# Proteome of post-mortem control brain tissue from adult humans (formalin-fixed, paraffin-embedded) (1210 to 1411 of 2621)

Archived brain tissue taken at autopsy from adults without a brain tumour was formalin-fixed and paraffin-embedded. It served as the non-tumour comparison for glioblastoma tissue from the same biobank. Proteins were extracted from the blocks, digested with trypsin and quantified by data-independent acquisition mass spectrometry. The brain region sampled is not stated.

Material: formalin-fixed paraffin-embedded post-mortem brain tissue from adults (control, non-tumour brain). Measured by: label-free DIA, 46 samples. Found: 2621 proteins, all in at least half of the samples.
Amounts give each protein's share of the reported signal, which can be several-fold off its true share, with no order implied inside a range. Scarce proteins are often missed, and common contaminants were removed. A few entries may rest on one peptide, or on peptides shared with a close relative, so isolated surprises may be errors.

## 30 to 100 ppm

| gene name | protein id | description |
| --- | --- | --- |
| ABHD14B | Q96IU4 | Putative protein-lysine deacylase ABHD14B |
| ABI2 | Q9NYB9 | Abl interactor 2 |
| ACOT9 | Q9Y305 | Acyl-coenzyme A thioesterase 9, mitochondrial |
| ACTR1A | P61163 | Alpha-centractin |
| ADH5 | P11766 | Alcohol dehydrogenase class-3 |
| ADSS2 | P30520 | Adenylosuccinate synthetase isozyme 2 |
| AHSA1 | O95433 | Activator of 90 kDa heat shock protein ATPase homolog 1 |
| ALYREF | Q86V81 | THO complex subunit 4 |
| AMBP | P02760 | Protein AMBP |
| ANK3 | Q12955 | Ankyrin-3 |
| APBA2 | Q99767 | Amyloid-beta A4 precursor protein-binding family A member 2 |
| ARHGAP1 | Q07960 | Rho GTPase-activating protein 1 |
| ARL2 | P36404 | ADP-ribosylation factor-like protein 2 |
| ARL8A | Q96BM9 | ADP-ribosylation factor-like protein 8A |
| ARPC3 | O15145 | Actin-related protein 2/3 complex subunit 3 |
| ATP5MF | P56134 | ATP synthase F(0) complex subunit f, mitochondrial |
| ATP5PB | P24539 | ATP synthase peripheral stalk subunit b, mitochondrial |
| ATP9A | O75110 | Probable phospholipid-transporting ATPase IIA |
| BABAM1 | Q9NWV8 | BRISC and BRCA1-A complex member 1 |
| BAG6 | P46379 | Large proline-rich protein BAG6 |
| C11orf68 | Q9H3H3 | UPF0696 protein C11orf68 |
| C1orf198 | Q9H425 | Uncharacterized protein C1orf198 |
| CAMK2G | Q13555 | Calcium/calmodulin-dependent protein kinase type II subunit gamma |
| CAPN2 | P17655 | Calpain-2 catalytic subunit |
| CARS1 | P49589 | Cysteine--tRNA ligase, cytoplasmic |
| CBR3 | O75828 | Carbonyl reductase [NADPH] 3 |
| CCAR1 | Q8IX12 | Cell division cycle and apoptosis regulator protein 1 |
| CDK5 | Q00535 | Cyclin-dependent kinase 5 |
| CHP1 | Q99653 | Calcineurin B homologous protein 1 |
| CIT | O14578 | Citron Rho-interacting kinase |
| CKAP4 | Q07065 | Cytoskeleton-associated protein 4 |
| COPG1 | Q9Y678 | Coatomer subunit gamma-1 |
| COPS7A | Q9UBW8 | COP9 signalosome complex subunit 7a |
| CPE | P16870 | Carboxypeptidase E |
| CPNE5 | Q9HCH3 | Copine-5 |
| CPPED1 | Q9BRF8 | Serine/threonine-protein phosphatase CPPED1 |
| CRABP1 | P29762 | Cellular retinoic acid-binding protein 1 |
| CYB5R1 | Q9UHQ9 | NADH-cytochrome b5 reductase 1 |
| CYFIP1 | Q7L576 | Cytoplasmic FMR1-interacting protein 1 |
| DAG1 | Q14118 | Dystroglycan 1 |
| DBT | P11182 | Lipoamide acyltransferase component of branched-chain alpha-keto acid dehydrogenase complex, mitochondrial |
| DCTN4 | Q9UJW0 | Dynactin subunit 4 |
| DDRGK1 | Q96HY6 | DDRGK domain-containing protein 1 |
| DLGAP1 | O14490 | Disks large-associated protein 1 |
| DNAJB1 | P25685 | DnaJ homolog subfamily B member 1 |
| DNAJC11 | Q9NVH1 | DnaJ homolog subfamily C member 11 |
| DYNC1LI1 | Q9Y6G9 | Cytoplasmic dynein 1 light intermediate chain 1 |
| EEA1 | Q15075 | Early endosome antigen 1 |
| EEF1A2 | Q05639 | Elongation factor 1-alpha 2 |
| EIF3B | P55884 | Eukaryotic translation initiation factor 3 subunit B |
| EIF4A1 | P60842 | Eukaryotic initiation factor 4A-I |
| ELAVL2 | Q12926 | ELAV-like protein 2 |
| EMC1 | Q8N766 | ER membrane protein complex subunit 1 |
| ENOPH1 | Q9UHY7 | Enolase-phosphatase E1 |
| ESYT2 | A0FGR8 | Extended synaptotagmin-2 |
| ETHE1 | O95571 | Persulfide dioxygenase ETHE1, mitochondrial |
| FAH | P16930 | Fumarylacetoacetase |
| FBN1 | P35555 | Fibrillin-1 |
| FDXR | P22570 | NADPH:adrenodoxin oxidoreductase, mitochondrial |
| FKBP4 | Q02790 | Peptidyl-prolyl cis-trans isomerase FKBP4 |
| FSD1L | Q9BXM9 | FSD1-like protein |
| GART | P22102 | Trifunctional purine biosynthetic protein adenosine-3 |
| GAS7 | O60861 | Growth arrest-specific protein 7 |
| GCA | P28676 | Grancalcin |
| GGT7 | Q9UJ14 | Glutathione hydrolase 7 |
| GNAI3 | P08754 | Guanine nucleotide-binding protein G(i) subunit alpha-3 |
| GNAZ | P19086 | Guanine nucleotide-binding protein G(z) subunit alpha |
| GNG12 | Q9UBI6 | Guanine nucleotide-binding protein G(I)/G(S)/G(O) subunit gamma-12 |
| GNG3 | P63215 | Guanine nucleotide-binding protein G(I)/G(S)/G(O) subunit gamma-3 |
| GNPDA1 | P46926 | Glucosamine-6-phosphate deaminase 1 |
| GRIA2 | P42262 | Glutamate receptor 2 |
| GSDME | O60443 | Gasdermin-E |
| H1-10 | Q92522 | Histone H1.10 |
| HACD3 | Q9P035 | Very-long-chain (3R)-3-hydroxyacyl-CoA dehydratase 3 |
| HDAC11 | Q96DB2 | Histone deacetylase 11 |
| HEBP2 | Q9Y5Z4 | Heme-binding protein 2 |
| HGS | O14964 | Hepatocyte growth factor-regulated tyrosine kinase substrate |
| HLA-A | P04439 | HLA class I histocompatibility antigen, A alpha chain |
| HNRNPA3 | P51991 | Heterogeneous nuclear ribonucleoprotein A3 |
| ITGB2 | P05107 | Integrin beta-2 |
| KCNC3 | Q14003 | Voltage-gated potassium channel KCNC3 |
| KIF1A | Q12756 | Kinesin-like protein KIF1A |
| LARP1 | Q6PKG0 | La-related protein 1 |
| LGALSL | Q3ZCW2 | Galectin-related protein |
| LRSAM1 | Q6UWE0 | E3 ubiquitin-protein ligase LRSAM1 |
| MACROH2A1 | O75367 | Core histone macro-H2A.1 |
| MAP1LC3A | Q9H492 | Microtubule-associated protein 1 light chain 3 alpha |
| MAP2K4 | P45985 | Dual specificity mitogen-activated protein kinase kinase 4 |
| MICAL3 | Q7RTP6 | [F-actin]-monooxygenase MICAL3 |
| MIEN1 | Q9BRT3 | Migration and invasion enhancer 1 |
| MTAP | Q13126 | S-methyl-5'-thioadenosine phosphorylase |
| MTOR | P42345 | Serine/threonine-protein kinase mTOR |
| NARS1 | O43776 | Asparagine--tRNA ligase, cytoplasmic |
| NCSTN | Q92542 | Nicastrin |
| NDUFB9 | Q9Y6M9 | NADH dehydrogenase [ubiquinone] 1 beta subcomplex subunit 9 |
| NDUFS4 | O43181 | NADH dehydrogenase [ubiquinone] iron-sulfur protein 4, mitochondrial |
| NIF3L1 | Q9GZT8 | NIF3-like protein 1 |
| NT5DC3 | Q86UY8 | 5'-nucleotidase domain-containing protein 3 |
| NUDT5 | Q9UKK9 | ADP-sugar pyrophosphatase |
| PDCD10 | Q9BUL8 | Programmed cell death protein 10 |
| PDCD5 | O14737 | Programmed cell death protein 5 |
| PEA15 | Q15121 | Astrocytic phosphoprotein PEA-15 |
| PHYHIP | Q92561 | Phytanoyl-CoA hydroxylase-interacting protein |
| PICALM | Q13492 | Phosphatidylinositol-binding clathrin assembly protein |
| PIP4K2B | P78356 | Phosphatidylinositol 5-phosphate 4-kinase type-2 beta |
| PITPNA | Q00169 | Phosphatidylinositol transfer protein alpha isoform |
| PLCD1 | P51178 | 1-phosphatidylinositol 4,5-bisphosphate phosphodiesterase delta-1 |
| PLEKHA6 | Q9Y2H5 | Pleckstrin homology domain-containing family A member 6 |
| PMPCB | O75439 | Mitochondrial-processing peptidase subunit beta |
| PNPO | Q9NVS9 | Pyridoxine-5'-phosphate oxidase |
| PON2 | Q15165 | Serum paraoxonase/arylesterase 2 |
| PPP1R14A | Q96A00 | Protein phosphatase 1 regulatory subunit 14A |
| PPP5C | P53041 | Serine/threonine-protein phosphatase 5 |
| PREP | P48147 | Prolyl endopeptidase |
| PRKAR1A | P10644 | cAMP-dependent protein kinase type I-alpha regulatory subunit |
| PRKCB | P05771 | Protein kinase C beta type |
| PRKDC | P78527 | DNA-dependent protein kinase catalytic subunit |
| PRR36 | Q9H6K5 | Proline-rich protein 36 |
| PSMA7 | O14818 | Proteasome subunit alpha type-7 |
| PSMC3 | P17980 | 26S proteasome regulatory subunit 6A |
| PSMC6 | P62333 | 26S proteasome regulatory subunit 10B |
| PSMD6 | Q15008 | 26S proteasome non-ATPase regulatory subunit 6 |
| PSPC1 | Q8WXF1 | Paraspeckle component 1 |
| PTGES3 | Q15185 | Prostaglandin E synthase 3 |
| PTK2B | Q14289 | Protein-tyrosine kinase 2-beta |
| PTPRS | Q13332 | Receptor-type tyrosine-protein phosphatase S |
| RAB18 | Q9NP72 | Ras-related protein Rab-18 |
| RAB3C | Q96E17 | Ras-related protein Rab-3C |
| RABIF | P47224 | Guanine nucleotide exchange factor MSS4 |
| RAP1A | P62834 | Ras-related protein Rap-1A |
| RBM39 | Q14498 | RNA-binding protein 39 |
| RBMX | P38159 | RNA-binding motif protein, X chromosome |
| RGN | Q15493 | Regucalcin |
| RMDN3 | Q96TC7 | Regulator of microtubule dynamics protein 3 |
| RPLP0 | P05388 | Large ribosomal subunit protein uL10 |
| RPLP1 | P05386 | Large ribosomal subunit protein P1 |
| RPS3A | P61247 | Small ribosomal subunit protein eS1 |
| RPS6 | P62753 | Small ribosomal subunit protein eS6 |
| RTCA | O00442 | RNA 3'-terminal phosphate cyclase |
| SACM1L | Q9NTJ5 | Phosphatidylinositol-3-phosphatase SAC1 |
| SACS | Q9NZJ4 | Sacsin |
| SAR1A | Q9NR31 | Small COPII coat GTPase SAR1A |
| SCAMP3 | O14828 | Secretory carrier-associated membrane protein 3 |
| SCD5 | Q86SK9 | Stearoyl-CoA desaturase 5 |
| SEC14L2 | O76054 | SEC14-like protein 2 |
| SEC24C | P53992 | Protein transport protein Sec24C |
| SERPINB1 | P30740 | Leukocyte elastase inhibitor |
| SETD7 | Q8WTS6 | Histone-lysine N-methyltransferase SETD7 |
| SFXN5 | Q8TD22 | Sideroflexin-5 |
| SHANK3 | Q9BYB0 | SH3 and multiple ankyrin repeat domains protein 3 |
| SHTN1 | A0MZ66 | Shootin-1 |
| SLC12A5 | Q9H2X9 | Solute carrier family 12 member 5 |
| SLC25A6 | P12236 | ADP/ATP translocase 3 |
| SLC27A4 | Q6P1M0 | Long-chain fatty acid transport protein 4 |
| SLC44A1 | Q8WWI5 | Choline transporter-like protein 1 |
| SLC6A11 | P48066 | Sodium- and chloride-dependent GABA transporter 3 |
| SMAP1 | Q8IYB5 | Stromal membrane-associated protein 1 |
| SND1 | Q7KZF4 | Staphylococcal nuclease domain-containing protein 1 |
| SNRPB | P14678 | Small nuclear ribonucleoprotein-associated proteins B and B' |
| SNTB1 | Q13884 | Beta-1-syntrophin |
| SNX12 | Q9UMY4 | Sorting nexin-12 |
| SNX18 | Q96RF0 | Sorting nexin-18 |
| SNX27 | Q96L92 | Sorting nexin-27 |
| SORBS1 | Q9BX66 | Sorbin and SH3 domain-containing protein 1 |
| SORT1 | Q99523 | Sortilin |
| SPARCL1 | Q14515 | SPARC-like protein 1 |
| SPTBN4 | Q9H254 | Spectrin beta chain, non-erythrocytic 4 |
| STRAP | Q9Y3F4 | Serine-threonine kinase receptor-associated protein |
| STXBP3 | O00186 | Syntaxin-binding protein 3 |
| SUGT1 | Q9Y2Z0 | Protein SGT1 homolog |
| SYNCRIP | O60506 | Heterogeneous nuclear ribonucleoprotein Q |
| TBC1D17 | Q9HA65 | TBC1 domain family member 17 |
| TFRC | P02786 | Transferrin receptor protein 1 |
| TINAGL1 | Q9GZM7 | Tubulointerstitial nephritis antigen-like |
| TMEM65 | Q6PI78 | Transmembrane protein 65 |
| TPD52L2 | O43399 | Tumor protein D54 |
| TPM1 | P09493 | Tropomyosin alpha-1 chain |
| TPM2 | P07951 | Tropomyosin beta chain |
| TSPAN8 | P19075 | Tetraspanin-8 |
| UBA2 | Q9UBT2 | SUMO-activating enzyme subunit 2 |
| UBA6 | A0AVT1 | Ubiquitin-like modifier-activating enzyme 6 |
| UBE2N | P61088 | Ubiquitin-conjugating enzyme E2 N |
| UFD1 | Q92890 | Ubiquitin recognition factor in ER-associated degradation protein 1 |
| USO1 | O60763 | General vesicular transport factor p115 |
| USP9X | Q93008 | Ubiquitin carboxyl-terminal hydrolase 9X |
| VTN | P04004 | Vitronectin |
| WASF3 | Q9UPY6 | Actin-binding protein WASF3 |
| WDR47 | O94967 | WD repeat-containing protein 47 |
| WDR7 | Q9Y4E6 | WD repeat-containing protein 7 |
| WFS1 | O76024 | Wolframin |
| WIPF2 | Q8TF74 | WAS/WASL-interacting protein family member 2 |
| XRCC6 | P12956 | X-ray repair cross-complementing protein 6 |

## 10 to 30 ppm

| gene name | accession | protein name |
| --- | --- | --- |
| CASKIN1 | Q8WXD9 | Caskin-1 |
| CHCHD6 | Q9BRQ6 | MICOS complex subunit MIC25 |
| DIRAS1 | O95057 | GTP-binding protein Di-Ras1 |
| DNAJC19 | Q96DA6 | Mitochondrial import inner membrane translocase subunit TIM14 |
| GJA1 | P17302 | Gap junction alpha-1 protein |
| HDLBP | Q00341 | Vigilin |
| NFU1 | Q9UMS0 | NFU1 iron-sulfur cluster scaffold homolog, mitochondrial |
| NUMBL | Q9Y6R0 | Numb-like protein |
| PTPRN2 | Q92932 | Receptor-type tyrosine-protein phosphatase N2 |
| TXNDC5 | Q8NBS9 | Thioredoxin domain-containing protein 5 |